# Mus musculus Was – Actin nucleation-promoting factor WAS [P70315]

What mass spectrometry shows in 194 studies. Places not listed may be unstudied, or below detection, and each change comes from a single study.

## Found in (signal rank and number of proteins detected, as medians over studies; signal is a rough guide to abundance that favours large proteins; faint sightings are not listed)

• induced regulatory T cells | #330 of 3800 (1 study)
• mast cells | #540 of 6600 (1 study)
• natural killer cells | #600 of 4600 (2 studies, 520 to 670)
• naive CD8+ T cells | #640 of 4700 (2 studies, 580 to 700)
• naive CD4+ T cells | #560 of 3500 (4 studies, 380 to 920)
• cytotoxic T cells | #800 of 6600 (5 studies, 580 to 940)
• dendritic cells | #240 of 560 (1 study)
• spleen B cells | #800 of 5900 (2 studies, 740 to 850)
• Hoxb8-derived neutrophils | #650 of 3900 (1 study)
• marginal zone B cells | #740 of 4900 (1 study)
• splenic marginal zone B cells | #750 of 4900 (1 study)
• splenic CD4+ T cells | #450 of 1700 (1 study)
• T cells | #810 of 5100 (4 studies, 580 to 930)
• lung neutrophils | #730 of 4000 (2 studies, 480 to 970)
• CD8+ T cells | #950 of 6500 (15 studies, middle half 830 to 1100)
• CD4+ T cells | #920 of 6100 (9 studies, middle half 900 to 1000)
• femur | #960 of 6200 (1 study)
• splenic red pulp macrophages | #1000 of 6400 (1 study)
• activated B cells | #1100 of 7800 (2 studies, 860 to 1400)
• pelvis | #1000 of 6100 (1 study)
• forearm bone | #1100 of 6400 (1 study)
• cultured microglia | #1200 of 7000 (1 study)
• γδT17 cells | #1100 of 6100 (1 study)
• bone marrow monocytes | #900 of 4100 (1 study)
• lineage-negative bone marrow cells | #890 of 4000 (1 study)
• spinal cord macrophages | #1300 of 8400 (1 study)
• RAW264.7 cells | #1000 of 4900 (5 studies, 860 to 1600)
• leukemia stem cells | #1100 of 6100 (2 studies, 1100 to 1200)
• Hoxb8-derived macrophages | #1100 of 5100 (2 studies, 930 to 1200)
• T-cell blasts | #980 of 4100 (1 study)
• bone marrow-derived macrophages | #1000 of 4300 (12 studies, middle half 780 to 1100)
• peritoneal macrophages | #1300 of 6800 (1 study)
• osteoclasts | #930 of 3400 (1 study)
• synovial fluid cells | #900 of 3100 (1 study)
• Ba/F3 cells | #1100 of 4900 (3 studies, 860 to 1500)
• spleen T cells | #940 of 3300 (1 study)
• bone marrow-derived macrophages (Mus musculus with Mycobacterium avium) | #760 of 2100 (1 study)
• peritoneal mast cells | #1100 of 4700 (1 study)
• IMG microglial cells | #1500 of 7700 (2 studies, 1300 to 1600)
• blood myeloid cells | #1300 of 6000 (1 study)
• peritoneal exudate cells | #1200 of 4700 (1 study)
• J774A.1 cells | #1400 of 5900 (1 study)
• thymus | #1600 of 7800 (3 studies, 1400 to 1700)
• activated splenocytes | #1300 of 5000 (1 study)
• AML cells | #1300 of 5600 (1 study)
• kidney abscess (Mus musculus with Staphylococcus aureus) | #820 of 2100 (1 study)
• immortalized macrophages | #1000 of 3400 (2 studies, 800 to 1300)
• spleen | #1500 of 6600 (11 studies, middle half 1300 to 1700)
• cortex | #1500 of 6700 (1 study)
• MutuDC cells | #1500 of 6400 (1 study)
• RAW264.7 cells (Mus musculus with Streptococcus suis) | #1000 of 2800 (1 study)
• BMA3.1A7 cells | #1400 of 5500 (1 study)
• activated T cells | #910 of 2300 (1 study)
• activated CD4+ T cells | #1300 of 4600 (2 studies, 1100 to 1600)
• bone marrow pro/pre-B cells | #1300 of 4200 (1 study)
• cortical GFP-negative cells | #1100 of 3200 (1 study)
• bone marrow neutrophils | #1300 of 4000 (3 studies, 890 to 1300)
• saliva | #1100 of 2700 (1 study)
• blood basophils | #1200 of 3700 (1 study)
• microglia | #1600 of 6000 (9 studies, middle half 1300 to 2100)
• bone marrow | #1400 of 4400 (4 studies, 1200 to 1600)
• BV-2 cells | #1600 of 6100 (4 studies, 1400 to 2200)
• pre-B cells | #1100 of 3000 (2 studies, 1100 to 1200)
• abscess interface (Mus musculus with Staphylococcus aureus) | #1000 of 2200 (1 study)
• dorsal root ganglion macrophages | #910 of 1900 (1 study)
• Th2 cells | #1800 of 7200 (2 studies, 810 to 2800)
• blood progenitor cells | #1900 of 8300 (1 study)
• immortalized bone marrow-derived macrophages | #1500 of 4400 (5 studies, 970 to 1700)
• calvaria | #1500 of 4600 (1 study)
• Hoxb8 progenitor cells | #1500 of 4800 (1 study)
• macrophages | #1700 of 5500 (2 studies, 810 to 2600)
• bone marrow-derived dendritic cells | #1300 of 3200 (1 study)
• alveolar macrophages | #1500 of 4000 (1 study)
• lymph node T cells | #2100 of 7000 (1 study)
• preosteoclasts | #1900 of 5600 (1 study)
• liver-recruited macrophages | #1800 of 4600 (1 study)
• hematopoietic progenitor cells | #2300 of 6600 (1 study)
• Th17 cells | #1900 of 4600 (2 studies, 1400 to 2400)
• B cells | #2300 of 6000 (3 studies, 670 to 2300)
• Hoxb8-FL cells | #1500 of 2600 (1 study)
• preMegE bone marrow progenitors | #2100 of 4200 (1 study)
• gonadal white adipocytes | #3000 of 7600 (1 study)
• fetal liver HSPCs | #2000 of 3300 (1 study)
• bone marrow inflammatory monocytes | #3100 of 6700 (1 study)
• inhibitory forebrain neurons | #2600 of 3800 (1 study)
• pancreas | #3900 of 7900 (1 study)
• preCFU-E bone marrow progenitors | #2900 of 4400 (1 study)
• visceral adipose tissue | #3700 of 6400 (2 studies, 2400 to 5000)
• subcutaneous adipose tissue | #3700 of 6200 (2 studies, 1600 to 5700)
• lung | #3800 of 6600 (11 studies, middle half 3300 to 4100)
• subcutaneous white adipose tissue | #3800 of 6100 (3 studies, 2900 to 4100)
• liver | #4300 of 6800 (11 studies, middle half 3500 to 4500)
• intestine | #5000 of 8000 (1 study)
• colon | #5700 of 8800 (3 studies, 2800 to 6100)
• embryonic fibroblasts | #5900 of 8800 (1 study)

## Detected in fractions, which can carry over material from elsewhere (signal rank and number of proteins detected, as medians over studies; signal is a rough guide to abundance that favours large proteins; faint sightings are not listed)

• bone marrow-derived macrophages, phagosomes | #320 of 2100 (1 study)
• T-cell blasts, T-cell immunological synaptosomes | #440 of 3300 (1 study)
• bone marrow, cytoplasm | #660 of 7300 (1 study)
• bone marrow neutrophils, neutrophil extracellular traps | #590 of 4600 (1 study)
• T-cell blasts, exosomes | #590 of 3100 (1 study)
• RAW264.7 cells, phagosomes | #560 of 2800 (1 study)
• blood plasma, extracellular vesicles | #450 of 1500 (1 study)
• bone marrow neutrophils, neutrophil extracellular traps (Mus musculus with SFTS virus) | #750 of 4200 (1 study)
• bone marrow-derived dendritic cells, phagosomes | #610 of 2300 (1 study)
• bone marrow, membranes | #1700 of 8500 (1 study)
• gonadal white adipocytes, culture medium | #1700 of 6900 (1 study)

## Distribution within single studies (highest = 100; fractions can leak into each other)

• spleen 100, thymus 91, lung 25
• cultured microglia 100, microglia 60, BV-2 cells 46
• bone marrow 100, spleen 96, subcutaneous white adipose tissue 34, lung 33, down to kidney 10

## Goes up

• distal colon of mice | treated vs untreated | 2.3× (n=8)
• epididymal visceral white adipose tissue of mice | 8 weeks high-fat diet vs 8 weeks regular chow | quantified only in HFD 8 wk (n=5)
• epididymal visceral white adipose tissue of mice | 4 weeks high-fat diet then 4 weeks chow vs 8 weeks regular chow | quantified only in HFD then chow (n=5)
• medium conditioned for 24 h by gonadal white adipose tissue adipocytes from high-fat-diet-fed mice | medium from Atg7 knockout adipocytes vs medium from wild type adipocytes, both on high-fat diet | 1.6× (n=4)
• neutrophils differentiated from mouse Hoxb8 cells for 4 days vs mouse Hoxb8 cell-derived progenitors, before differentiation | day 4 neutrophils vs day 0 progenitors, control cells | 3.4× (n=3)
• kidney of mice with hepatocyte-specific Uox deletion and control mice | liver-specific Uox knockout vs control | 2.8× (n=6)
• liver of mice | CDAHFD vs regular chow | 3× (n=6)
• cytoplasmic fraction of livers from 3-month-old C57BL/6 mice | hepatocyte-specific Atg7 knockout vs control | 4.1×
• liver of mice | high-fat diet vs normal chow diet | 1.5× (n=8)
• pancreas of mice | cerulein-induced acute pancreatitis vs sham | 2.9× (n=6)
• proximal colon of mice | treated vs untreated | 1.9× (n=8)
• right ventricle of mice | Pkp2 conditional knockout vs control | 1.9× (n=5)
• sciatic nerve tissue of adult mice | low-pain neuromas vs uninjured intact nerves | 1.3× (n=6)
• back skin of adult mice | imiquimod with vehicle gel vs vehicle gel only | 4.5× (n=6)
• spleen of C57BL/6J mice | 4 weeks vs 1 week of age | 2.5× (n=10)
• visceral white adipose tissue of adult male C57BL/6 mice | high-fat diet in low responders vs control diet | 1.9× (n=6)

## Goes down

• B cells purified from lymph nodes of adult C57BL/6 mice | anti-CD40 + IL-4 (40 h) vs naive | 2× (n=3)
• B cells purified from lymph nodes of adult C57BL/6 mice | anti-IgM (40 h) vs naive | 1.9× (n=3)
• B cells purified from lymph nodes of adult C57BL/6 mice | anti-IgM + anti-CD40 (40 h) vs naive | 2.2× (n=3)
• B cells purified from lymph nodes of adult C57BL/6 mice | anti-IgM + anti-CD40 + IL-4 (40 h) vs naive | 2.6× (n=3)
• B cells purified from lymph nodes of adult C57BL/6 mice | anti-IgM + IL-4 (40 h) vs naive | 2.6× (n=3)
• primary CD4+ T cells from mice transduced with an empty vector | CD3/CD28 activation for 24 h vs non-stimulated, empty vector | 1.7× (n=4)
• primary CD4+ T cells from mice transduced with an empty vector | CD3/CD28 activation for 48 h vs non-stimulated, empty vector | 2× (n=4)
• CD8+ T cells from wild-type mice | CD3/CD28 stimulation for 48 h vs not stimulated, Foxk1 knockout | 2.1× (n=4)
• immortalized mouse macrophages (wild type) | LPS (24 h) vs untreated | 1.5× (n=3)
• immortalized mouse macrophages with CRISPR MARCKS knockout | LPS (6 h) vs untreated, in MARCKS knockout cells | 1.5× (n=3)
• CD11b-positive microglia isolated from cerebrum of mice | APP NL-G-F knock-in vs wild type, 12 months old | 1.7× (n=3)
• naive CD4+ T cells purified from spleens of mice | 24 h activation with anti-CD3/CD28 vs resting, young mice | 1.6× (n=3)
• back skin of adult mice | zileuton vs vehicle gel, both with imiquimod | 1.9× (n=6)
• back skin of adult mice | cligosiban vs vehicle gel, both with imiquimod | 1.5× (n=6)
• subcutaneous white adipose tissue of male C57BL/6J mice | cold (5 °C) vs thermoneutral (30 °C), 3 weeks | 2× (n=5)

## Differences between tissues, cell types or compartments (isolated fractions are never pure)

• Mus musculus | GFP-positive interneurons vs GFP-negative cells, both from sham mice | 4.2× higher (n=6)
• Mus musculus nuclear extract | lung vs liver, ZT7 | 7.1× higher (n=3)
• mouse neural stem cells | nucleus vs whole cell input | 1.5× lower (n=4)
• mouse neural stem cells | nucleus vs cytosol | 1.6× lower (n=4)
• Mus musculus | preCFU-E vs preMegE, both wild type | 2.1× lower (n=3)
• Mus musculus T-cell blasts | TIS vs parental cell lysate | 4.2× higher (n=3)
• Mus musculus T-cell blasts | exosomes vs parental cell lysate | 3.9× higher (n=3)
• Mus musculus T-cell blasts | TIS vs parental cell lysate | 4.8× higher (n=3)

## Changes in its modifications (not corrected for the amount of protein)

• Y293 phosphorylation (P70315): short-term expanded OT-I CD8+ T cells from mouse lymph nodes and spleens, cultured with anti-CD3/anti-CD28 and IL-2 | N4 peptide-MHC-I tetramer (30 s) vs unstimulated | 3× higher (n=3)